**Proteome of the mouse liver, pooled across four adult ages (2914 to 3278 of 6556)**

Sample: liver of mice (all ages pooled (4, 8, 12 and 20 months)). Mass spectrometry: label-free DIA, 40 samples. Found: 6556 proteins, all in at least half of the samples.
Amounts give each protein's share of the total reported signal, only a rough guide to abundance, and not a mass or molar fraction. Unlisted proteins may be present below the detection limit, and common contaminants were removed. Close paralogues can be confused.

Rank,Gene,Protein,Abundance (ppm),Detected in
2914,Nek9,Serine/threonine-protein kinase Nek9,19,40/40
2915,Samhd1,Deoxynucleoside triphosphate triphosphohydrolase SAMHD1,19,40/40
2916,Dhrs7b,Dehydrogenase/reductase SDR family member 7B,19,40/40
2917,Pef1,Peflin,19,40/40
2918,Q8K039,Uncharacterized protein KIAA1143 homolog,19,40/40
2919,Tsfm,"Elongation factor Ts, mitochondrial",19,40/40
2920,Maged1,Melanoma-associated antigen D1,19,40/40
2921,Rilp,Rab-interacting lysosomal protein,19,40/40
2922,Pex11g,Peroxisomal membrane protein 11C,19,40/40
2923,Ubl7,Ubiquitin-like protein 7,19,40/40
2924,Kpna4,Importin subunit alpha-3,19,40/40
2925,Trappc8,Trafficking protein particle complex 8,19,40/40
2926,Rrp15,RRP15-like protein,19,40/40
2927,Cutc,Copper homeostasis protein cutC homolog,19,40/40
2928,Guk1,Guanylate kinase,19,40/40
2929,Tsn,Translin,19,40/40
2930,Msrb2,"Methionine-R-sulfoxide reductase B2, mitochondrial",19,40/40
2931,Lsm14b,Protein LSM14 homolog B,19,40/40
2932,Itgb2,Integrin beta-2,19,40/40
2933,Gmfb,Glia maturation factor beta,19,40/40
2934,Pitpna,Phosphatidylinositol transfer protein alpha isoform,19,40/40
2935,Fyco1,FYVE and coiled-coil domain-containing protein 1,19,40/40
2936,Irf2bp2,Interferon regulatory factor 2-binding protein 2,19,40/40
2937,Plekho2,Pleckstrin homology domain-containing family O member 2,18,40/40
2938,Zfyve16,Zinc finger FYVE domain-containing protein 16,18,40/40
2939,Dcaf8,DDB1- and CUL4-associated factor 8,18,40/40
2940,Ngfr,Tumor necrosis factor receptor superfamily member 16,18,40/40
2941,Khdrbs1,"KH domain-containing, RNA-binding, signal transduction-associated protein 1",18,40/40
2942,Yy1,Transcriptional repressor protein YY1,18,40/40
2943,Ndufaf4,NADH dehydrogenase [ubiquinone] 1 alpha subcomplex assembly factor 4,18,40/40
2944,Bnip1,Vesicle transport protein SEC20,18,40/40
2945,Cobl,Protein cordon-bleu,18,40/40
2946,Tsg101,Tumor susceptibility gene 101 protein,18,40/40
2947,Vsig4,V-set and immunoglobulin domain-containing 4,18,40/40
2948,Cops2,COP9 signalosome complex subunit 2,18,40/40
2949,Trappc12,Trafficking protein particle complex subunit 12,18,40/40
2950,Ifi30,Gamma-interferon-inducible lysosomal thiol reductase,18,40/40
2951,Mrpl45,Large ribosomal subunit protein mL45,18,40/40
2952,Cul1,Cullin-1,18,40/40
2953,Gfpt1,Glutamine--fructose-6-phosphate aminotransferase [isomerizing] 1,18,40/40
2954,Il6st,Interleukin-6 receptor subunit beta,18,40/40
2955,Nme3,Nucleoside diphosphate kinase 3,18,40/40
2956,Uchl5,Ubiquitin carboxyl-terminal hydrolase isozyme L5,18,40/40
2957,Naa15,"N-alpha-acetyltransferase 15, NatA auxiliary subunit",18,40/40
2958,Fnbp4,Formin-binding protein 4,18,40/40
2959,Naa30,N-alpha-acetyltransferase 30,18,40/40
2960,Plekha7,Pleckstrin homology domain-containing family A member 7,18,40/40
2961,Srgap2,SLIT-ROBO Rho GTPase-activating protein 2,18,40/40
2962,Chchd7,Coiled-coil-helix-coiled-coil-helix domain-containing protein 7,18,40/40
2963,Sh3glb2,Endophilin-B2,18,40/40
2964,Pkp2,Plakophilin-2,18,40/40
2965,Cep170b,Centrosomal protein of 170 kDa protein B,18,40/40
2966,Ldlr,Low-density lipoprotein receptor,18,40/40
2967,Scrn3,Secernin-3,18,40/40
2968,Nudcd2,NudC domain-containing protein 2,18,40/40
2969,Gnas,Guanine nucleotide-binding protein G(s) subunit alpha isoforms short,18,40/40
2970,Hs1bp3,HCLS1-binding protein 3,18,40/40
2971,Scoc,Short coiled-coil protein,18,40/40
2972,Gnpda1,Glucosamine-6-phosphate deaminase 1,18,40/40
2973,Ube2l6,Ubiquitin/ISG15-conjugating enzyme E2 L6,18,40/40
2974,Mrpl16,Large ribosomal subunit protein uL16m,18,39/40
2975,Pgm3,Phosphoacetylglucosamine mutase,18,40/40
2976,Tcea3,Transcription elongation factor A protein 3,18,40/40
2977,Aip,AH receptor-interacting protein,18,40/40
2978,Aftph,Aftiphilin,18,40/40
2979,Nln,"Neurolysin, mitochondrial",18,40/40
2980,Cd300lg,CMRF35-like molecule 9,18,39/40
2981,Usf2,Upstream stimulatory factor 2,18,40/40
2982,Atad2b,"ATPase family, AAA domain-containing 2B",18,40/40
2983,Mast4,Microtubule-associated serine/threonine-protein kinase 4,18,40/40
2984,Crb3,Protein crumbs homolog 3,18,40/40
2985,Thbd,Thrombomodulin,18,40/40
2986,Mt2,Metallothionein-2,18,40/40
2987,Dennd1b,DENN domain-containing protein 1B,18,37/40
2988,Mrpl32,Large ribosomal subunit protein bL32m,18,40/40
2989,Snap47,Synaptosomal-associated protein 47,18,40/40
2990,Mrpl22,Large ribosomal subunit protein uL22m,18,39/40
2991,Bod1,Biorientation of chromosomes in cell division protein 1,18,40/40
2992,Cnot2,CCR4-NOT transcription complex subunit 2,18,40/40
2993,Ap1s1,AP-1 complex subunit sigma-1A,18,40/40
2994,Ap1ar,AP1AR,18,40/40
2995,Scfd1,Sec1 family domain-containing protein 1,18,40/40
2996,Bcl7b,B-cell CLL/lymphoma 7 protein family member B,18,40/40
2997,Nfib,Nuclear factor 1 B-type,18,40/40
2998,Ube2i,SUMO-conjugating enzyme UBC9,18,40/40
2999,Nploc4,Nuclear protein localization protein 4 homolog,18,40/40
3000,Emc3,ER membrane protein complex subunit 3,18,40/40
3001,Mrps17,Small ribosomal subunit protein uS17m,18,39/40
3002,Acsf3,"Malonate--CoA ligase ACSF3, mitochondrial",18,40/40
3003,Ggact,Gamma-glutamylaminecyclotransferase,17,40/40
3004,Aarsd1,Alanyl-tRNA editing protein Aarsd1,17,40/40
3005,Nsf,Vesicle-fusing ATPase,17,40/40
3006,Kif5a,Kinesin heavy chain isoform 5A,17,30/40
3007,Gba1,Lysosomal acid glucosylceramidase,17,40/40
3008,Pitrm1,"Presequence protease, mitochondrial",17,40/40
3009,Cyp4f15,Cyp4f15 protein,17,40/40
3010,Tmem167a,Protein kish-A,17,40/40
3011,Itga3,Integrin alpha-3,17,40/40
3012,Rrp1b,Ribosomal RNA processing protein 1 homolog B,17,40/40
3013,Parp9,Protein mono-ADP-ribosyltransferase PARP9,17,40/40
3014,Mafg,Transcription factor MafG,17,39/40
3015,Ppp1r14b,Protein phosphatase 1 regulatory subunit 14B,17,40/40
3016,Cdh13,Cadherin-13,17,40/40
3017,Ptpn12,Tyrosine-protein phosphatase non-receptor type 12,17,40/40
3018,Clptm1,Putative lipid scramblase CLPTM1,17,40/40
3019,Mat2a,S-adenosylmethionine synthase isoform type-2,17,40/40
3020,Ccdc90b,"Coiled-coil domain-containing protein 90B, mitochondrial",17,40/40
3021,Atrx,Transcriptional regulator ATRX,17,40/40
3022,Ggh,Gamma-glutamyl hydrolase,17,40/40
3023,Pja1,E3 ubiquitin-protein ligase Praja-1,17,40/40
3024,Mtfp1,Mitochondrial fission process protein 1,17,40/40
3025,Supv3l1,"ATP-dependent RNA helicase SUPV3L1, mitochondrial",17,40/40
3026,Bcar1,Breast cancer anti-estrogen resistance protein 1,17,40/40
3027,Tfip11,Tuftelin-interacting protein 11,17,40/40
3028,Abcf2,ATP-binding cassette sub-family F member 2,17,39/40
3029,Dock4,Dedicator of cytokinesis protein 4,17,40/40
3030,Dynll1,"Dynein light chain 1, cytoplasmic",17,38/40
3031,Vamp2,Vesicle-associated membrane protein 2,17,40/40
3032,Cetn3,Centrin-3,17,40/40
3033,Hnrnpll,Heterogeneous nuclear ribonucleoprotein L-like,17,40/40
3034,Mrpl37,Large ribosomal subunit protein mL37,17,40/40
3035,Limd1,LIM domain-containing protein 1,17,40/40
3036,Rbm27,RNA-binding protein 27,17,40/40
3037,Osbpl1a,Oxysterol-binding protein-related protein 1,17,40/40
3038,Fads6,Fatty acid desaturase 6,17,39/40
3039,Hspa13,Heat shock 70 kDa protein 13,17,40/40
3040,Rab8a,Ras-related protein Rab-8A,17,40/40
3041,Dhrs3,Short-chain dehydrogenase/reductase 3,17,39/40
3042,Grb14,Growth factor receptor-bound protein 14,17,40/40
3043,Pdlim7,PDZ and LIM domain protein 7,17,40/40
3044,Ear6,Ear6 protein,17,40/40
3045,Osbp,Oxysterol-binding protein 1,17,40/40
3046,Fam3c,Protein FAM3C,17,40/40
3047,Cab39l,Calcium-binding protein 39-like,17,40/40
3048,Mindy1,Ubiquitin carboxyl-terminal hydrolase MINDY-1,17,40/40
3049,Atp6v0a1,V-type proton ATPase 116 kDa subunit a 1,17,40/40
3050,Tspan4,Tetraspanin-4,17,39/40
3051,Rab19,Ras-related protein Rab-19,17,40/40
3052,Tinagl1,Tubulointerstitial nephritis antigen-like,17,40/40
3053,Col14a1,Collagen alpha-1(XIV) chain,17,40/40
3054,Dcn,Decorin,17,40/40
3055,Dcaf5,DDB1- and CUL4-associated factor 5,17,40/40
3056,Ddx6,Probable ATP-dependent RNA helicase DDX6,17,40/40
3057,Acot8,Acyl-coenzyme A thioesterase 8,17,40/40
3058,Mtrfr,Mitochondrial translation release factor in rescue,17,40/40
3059,Msl1,Male-specific lethal 1 homolog,17,40/40
3060,Fgf1,Fibroblast growth factor 1,17,40/40
3061,Pon2,Serum paraoxonase/arylesterase 2,17,40/40
3062,Bet1l,BET1-like protein,17,40/40
3063,Ighv1-42,Immunoglobulin heavy variable V1-42,17,40/40
3064,Slco2b1,Solute carrier organic anion transporter family member 2B1,17,40/40
3065,Sap30bp,SAP30-binding protein,17,40/40
3066,Scaf11,SR-related CTD-associated factor 11,17,40/40
3067,Magoh/Magohb,Protein mago nashi homolog,17,40/40
3068,Hdhd5,Haloacid dehalogenase-like hydrolase domain-containing 5,17,40/40
3069,Gng10,Guanine nucleotide-binding protein G(I)/G(S)/G(O) subunit gamma-10,17,40/40
3070,Aup1,Lipid droplet-regulating VLDL assembly factor AUP1,17,40/40
3071,Dnph1,5-hydroxymethyl-dUMP N-hydrolase,17,40/40
3072,Babam1,BRISC and BRCA1-A complex member 1,17,40/40
3073,Cmah,Cytidine monophosphate-N-acetylneuraminic acid hydroxylase,17,40/40
3074,Cfh,Complement factor H,17,40/40
3075,Tbc1d10b,TBC1 domain family member 10B,17,40/40
3076,Usp16,Ubiquitin carboxyl-terminal hydrolase 16,17,40/40
3077,Dop1b,Protein DOP1B,17,40/40
3078,Dnajb14,DnaJ homolog subfamily B member 14,17,40/40
3079,Nrf1,Nuclear respiratory factor 1,17,40/40
3080,Cd5l,CD5 antigen-like,17,40/40
3081,Mrpl49,Large ribosomal subunit protein mL49,16,40/40
3082,Cdk5rap2,CDK5 regulatory subunit-associated protein 2,16,40/40
3083,Aagab,Alpha- and gamma-adaptin-binding protein p34,16,40/40
3084,Zfpm1,Zinc finger protein ZFPM1,16,40/40
3085,Tsc22d2,TSC22 domain family protein 2,16,40/40
3086,Ptrh2,"Peptidyl-tRNA hydrolase 2, mitochondrial",16,40/40
3087,Gas2,Growth arrest-specific protein 2,16,40/40
3088,Strn4,Striatin-4,16,40/40
3089,Cyp4b1,Cytochrome P450 4B1,16,40/40
3090,Ppp3ca,Protein phosphatase 3 catalytic subunit alpha,16,40/40
3091,Epb41l5,Band 4.1-like protein 5,16,40/40
3092,Cad,Multifunctional protein CAD,16,40/40
3093,Magix,PDZ domain-containing protein MAGIX,16,40/40
3094,Dennd4c,DENN domain-containing protein 4C,16,40/40
3095,Glmp,Glycosylated lysosomal membrane protein,16,40/40
3096,Sh3bgrl2,SH3 domain-binding glutamic acid-rich-like protein 2,16,40/40
3097,Tapt1,Transmembrane anterior posterior transformation protein 1,16,39/40
3098,Reps1,RalBP1-associated Eps domain-containing protein 1,16,40/40
3099,Polr2a,DNA-directed RNA polymerase II subunit RPB1,16,40/40
3100,Chmp1b1,Charged multivesicular body protein 1B1,16,40/40
3101,Strn,Striatin,16,40/40
3102,Ankle2,Ankyrin repeat and LEM domain-containing protein 2,16,40/40
3103,Mrpl55,Large ribosomal subunit protein mL55,16,40/40
3104,Lamtor2,Ragulator complex protein LAMTOR2,16,39/40
3105,Tom1l1,TOM1-like protein 1,16,40/40
3106,Npepps,Puromycin-sensitive aminopeptidase,16,40/40
3107,Angptl3,Angiopoietin-related protein 3,16,40/40
3108,Nup214,Nuclear pore complex protein Nup214,16,40/40
3109,Dennd1a,DENN domain-containing protein 1A,16,40/40
3110,Myct1,Myc target protein 1,16,39/40
3111,Pnpla8,Calcium-independent phospholipase A2-gamma,16,40/40
3112,Col4a3,Collagen alpha-3(IV) chain,16,36/40
3113,Chordc1,Cysteine and histidine-rich domain-containing protein 1,16,40/40
3114,Mepce,7SK snRNA methylphosphate capping enzyme,16,40/40
3115,Kctd12,BTB/POZ domain-containing protein KCTD12,16,40/40
3116,Adam17,Disintegrin and metalloproteinase domain-containing protein 17,16,40/40
3117,Manba,Beta-mannosidase,16,40/40
3118,Hectd1,E3 ubiquitin-protein ligase HECTD1,16,40/40
3119,Trabd,TraB domain-containing protein,16,40/40
3120,Celf1,CUGBP Elav-like family member 1,16,40/40
3121,Tlcd4,TLC domain-containing protein 4,16,40/40
3122,Eefsec,Selenocysteine-specific elongation factor,16,40/40
3123,Hgsnat,Heparan-alpha-glucosaminide N-acetyltransferase,16,40/40
3124,Itgal,Integrin alpha-L,16,40/40
3125,Cyrib,CYFIP-related Rac1 interactor B,16,40/40
3126,Snx6,Sorting nexin-6,16,40/40
3127,Cds2,Phosphatidate cytidylyltransferase 2,16,40/40
3128,Necap2,Adaptin ear-binding coat-associated protein 2,16,36/40
3129,Retreg2,Reticulophagy regulator 2,16,40/40
3130,Slc2a9,"Solute carrier family 2, facilitated glucose transporter member 9",16,40/40
3131,Stat5b,Signal transducer and activator of transcription 5B,16,39/40
3132,Plscr1,Phospholipid scramblase 1,16,40/40
3133,Csnk2a1,Casein kinase II subunit alpha,16,39/40
3134,Nck1,SH2/SH3 adapter protein Nck1,16,40/40
3135,Gtpbp4,GTP-binding protein 4,16,40/40
3136,Ruvbl1,RuvB-like 1,16,39/40
3137,Cask,Peripheral plasma membrane protein CASK,16,40/40
3138,Acbd3,Golgi resident protein GCP60,16,40/40
3139,Tbl2,Transducin beta-like protein 2,16,40/40
3140,Igtp,Immunity-related GTPase family M protein 3,16,40/40
3141,Ilf3,Interleukin enhancer-binding factor 3,16,40/40
3142,Slc3a2,Amino acid transporter heavy chain SLC3A2,16,40/40
3143,Cic,Protein capicua homolog,16,40/40
3144,P33monox,Putative monooxygenase p33MONOX,16,40/40
3145,Nmd3,60S ribosomal export protein NMD3,16,40/40
3146,Polr2d,DNA-directed RNA polymerase II subunit RPB4,16,40/40
3147,Hnf4a,Hepatocyte nuclear factor 4-alpha,16,39/40
3148,Esf1,ESF1 homolog,16,40/40
3149,Tmpo,"Lamina-associated polypeptide 2, isoforms alpha/zeta",16,40/40
3150,Mphosph10,U3 small nucleolar ribonucleoprotein protein MPP10,16,40/40
3151,Galk2,N-acetylgalactosamine kinase,16,39/40
3152,Ncald,Neurocalcin-delta,16,40/40
3153,Rpl22l1,Ribosomal protein eL22-like 1,16,40/40
3154,Clec2d,C-type lectin domain family 2 member D,16,40/40
3155,Prcc,Papillary Renal Cell carcinoma (Translocation-associated),16,40/40
3156,Arhgef10l,Rho guanine nucleotide exchange factor 10-like protein,16,40/40
3157,Plpp3,Phospholipid phosphatase 3,16,40/40
3158,Stk24,Serine/threonine-protein kinase 24,16,40/40
3159,Optn,Optineurin,16,40/40
3160,Cops5,COP9 signalosome complex subunit 5,16,40/40
3161,C2cd2l,Phospholipid transfer protein C2CD2L,16,40/40
3162,Cyp2b10,Cytochrome P450 2B10,15,29/40
3163,Mtmr10,Myotubularin-related protein 10,15,38/40
3164,Mrps15,Small ribosomal subunit protein uS15m,15,40/40
3165,Emc10,ER membrane protein complex subunit 10,15,40/40
3166,Nudt21,Cleavage and polyadenylation specificity factor subunit 5,15,40/40
3167,Ddx20,Probable ATP-dependent RNA helicase DDX20,15,40/40
3168,Med30,Mediator of RNA polymerase II transcription subunit 30,15,40/40
3169,Phax,Phosphorylated adapter RNA export protein,15,40/40
3170,Zc3h4,Zinc finger CCCH domain-containing protein 4,15,40/40
3171,Leo1,RNA polymerase-associated protein LEO1,15,40/40
3172,Isg15,Ubiquitin-like protein ISG15,15,40/40
3173,Snrnp200,U5 small nuclear ribonucleoprotein 200 kDa helicase,15,40/40
3174,Zwint,Outer kinetochore KNL1 complex subunit ZWINT,15,40/40
3175,Lad1,Ladinin-1,15,40/40
3176,Mrps18b,Small ribosomal subunit protein mS40,15,40/40
3177,Tial1,Nucleolysin TIAR,15,40/40
3178,Akap9,A-kinase anchor protein 9,15,40/40
3179,Ramac,RNA guanine-N7 methyltransferase activating subunit,15,40/40
3180,Borcs7,BLOC-1-related complex subunit 7,15,40/40
3181,Triobp,TRIO and F-actin-binding protein,15,40/40
3182,Clpb,Mitochondrial disaggregase,15,39/40
3183,Uri1,Unconventional prefoldin RPB5 interactor,15,40/40
3184,Morf4l2,Mortality factor 4-like protein 2,15,40/40
3185,Xpnpep1,Xaa-Pro aminopeptidase 1,15,40/40
3186,Fam241b,Protein FAM241B,15,38/40
3187,Dhrs11,Dehydrogenase/reductase SDR family member 11,15,40/40
3188,Epg5,Ectopic P granules protein 5 homolog,15,39/40
3189,Coro7,Coronin-7,15,40/40
3190,Edc4,Enhancer of mRNA-decapping protein 4,15,40/40
3191,Mrpl9,Large ribosomal subunit protein bL9m,15,40/40
3192,Ankib1,Ankyrin repeat and IBR domain-containing protein 1,15,40/40
3193,Mpi,Mannose-6-phosphate isomerase,15,40/40
3194,Mdp1,Magnesium-dependent phosphatase 1,15,40/40
3195,Pdcd10,Programmed cell death protein 10,15,40/40
3196,Gfra1,GDNF family receptor alpha-1,15,40/40
3197,Srd5a1,3-oxo-5-alpha-steroid 4-dehydrogenase 1,15,38/40
3198,Adam10,Disintegrin and metalloproteinase domain-containing protein 10,15,40/40
3199,Xpo1,Exportin-1,15,40/40
3200,Eif2b5,Translation initiation factor eIF2B subunit epsilon,15,40/40
3201,Yme1l1,ATP-dependent zinc metalloprotease YME1L1,15,40/40
3202,Dnm3,Dynamin-3,15,39/40
3203,Mrpl52,Large ribosomal subunit protein mL52,15,40/40
3204,Agfg1,Arf-GAP domain and FG repeat-containing protein 1,15,40/40
3205,Ighg2c,Immunoglobulin heavy constant gamma 2C,15,40/40
3206,Rhot2,Mitochondrial Rho GTPase 2,15,40/40
3207,Atp5mc2,"ATP synthase F(0) complex subunit C2, mitochondrial",15,40/40
3208,Bcr,Breakpoint cluster region protein,15,40/40
3209,Ndufaf3,NADH dehydrogenase [ubiquinone] 1 alpha subcomplex assembly factor 3,15,39/40
3210,Ak1,Adenylate kinase isoenzyme 1,15,37/40
3211,Lyrm9,LYR motif-containing protein 9,15,40/40
3212,Rsu1,Ras suppressor protein 1,15,40/40
3213,Tha1,L-threonine aldolase,15,40/40
3214,Cyfip1,Cytoplasmic FMR1-interacting protein 1,15,40/40
3215,Pls1,Plastin-1,15,34/40
3216,Mtnd5,NADH-ubiquinone oxidoreductase chain 5,15,40/40
3217,Fam98b,Protein FAM98B,15,40/40
3218,Ecpas,Proteasome adapter and scaffold protein ECM29,15,40/40
3219,Reep5,Receptor expression-enhancing protein 5,15,40/40
3220,Ccdc93,Coiled-coil domain-containing protein 93,15,39/40
3221,Ddah2,Putative hydrolase DDAH2,15,40/40
3222,Psd3,PH and SEC7 domain-containing protein 3,15,40/40
3223,Gmeb2,Glucocorticoid modulatory element-binding protein 2,15,40/40
3224,Bcl2l1,Bcl-2-like protein 1,15,40/40
3225,Tut7,Terminal uridylyltransferase 7,15,40/40
3226,Chchd1,Small ribosomal subunit protein mS37,15,40/40
3227,Nceh1,Neutral cholesterol ester hydrolase 1,15,40/40
3228,Igkv1-110,Immunoglobulin kappa variable 1-99,15,39/40
3229,Crat,Carnitine O-acetyltransferase,15,40/40
3230,Sugp1,SURP and G-patch domain-containing protein 1,15,40/40
3231,Ostm1,Osteopetrosis-associated transmembrane protein 1,15,40/40
3232,Dhx36,ATP-dependent DNA/RNA helicase DHX36,15,40/40
3233,Arhgef1,Rho guanine nucleotide exchange factor 1,15,40/40
3234,Mrpl11,Large ribosomal subunit protein uL11m,15,40/40
3235,Etv6,Transcription factor ETV6,15,40/40
3236,Itm2b,Integral membrane protein 2B,15,40/40
3237,Pir,Pirin,15,40/40
3238,Llph,Protein LLP homolog,15,40/40
3239,Lpgat1,Acyl-CoA:lysophosphatidylglycerol acyltransferase 1,15,40/40
3240,Fgfr1op2,FGFR1 oncogene partner 2 homolog,15,40/40
3241,Prkaa2,5'-AMP-activated protein kinase catalytic subunit alpha-2,15,40/40
3242,Gatad2b,Transcriptional repressor p66-beta,15,40/40
3243,Hccs,Holocytochrome c-type synthase,15,40/40
3244,Gcc1,GRIP and coiled-coil domain-containing protein 1,15,40/40
3245,Selenof,Selenoprotein F,15,40/40
3246,Ablim1,Actin-binding LIM protein 1,15,40/40
3247,Ccdc97,Coiled-coil domain-containing protein 97,15,40/40
3248,Elovl2,Very long chain fatty acid elongase 2,15,40/40
3249,Sfxn5,Sideroflexin-5,15,39/40
3250,Rtn4ip1,"NAD(P)H oxidoreductase RTN4IP1, mitochondrial",15,39/40
3251,Ppfibp1,Liprin-beta-1,15,40/40
3252,Igkv8-19,Immunoglobulin kappa variable 8-19,15,40/40
3253,Lsm2,U6 snRNA-associated Sm-like protein LSm2,15,40/40
3254,Ppat,Amidophosphoribosyltransferase,15,39/40
3255,Sirt5,"NAD-dependent protein deacylase sirtuin-5, mitochondrial",15,39/40
3256,Sphk2,Sphingosine kinase 2,15,39/40
3257,Rbsn,Rabenosyn-5,15,40/40
3258,Fcer1g,High affinity immunoglobulin epsilon receptor subunit gamma,15,40/40
3259,Arfip1,Arfaptin-1,15,40/40
3260,Ptprj,Receptor-type tyrosine-protein phosphatase eta,14,40/40
3261,Tns3,Tensin-3,14,40/40
3262,Fyb1,FYN-binding protein 1,14,40/40
3263,Igf2r,Cation-independent mannose-6-phosphate receptor,14,40/40
3264,Itsn1,Intersectin-1,14,40/40
3265,Yipf5,Protein YIPF5,14,40/40
3266,Inhca,Inhibitor of carbonic anhydrase,14,40/40
3267,Anxa1,Annexin A1,14,40/40
3268,Ranbp10,Ran-binding protein 10,14,40/40
3269,Atg7,Ubiquitin-like modifier-activating enzyme ATG7,14,40/40
3270,Mettl2,tRNA N(3)-cytidine methyltransferase METTL2,14,40/40
3271,Rbms1,"RNA-binding motif, single-stranded-interacting protein 1",14,40/40
3272,Fbln1,Fibulin-1,14,40/40
3273,Taok3,Serine/threonine-protein kinase TAO3,14,40/40
3274,Napsa,Napsin-A,14,39/40
3275,Cyp7a1,Cytochrome P450 7A1,14,40/40
3276,Oxld1,Oxidoreductase-like domain-containing protein 1,14,40/40
3277,Rbbp4,Histone-binding protein RBBP4,14,40/40
3278,Kpna3,Importin subunit alpha-4,14,40/40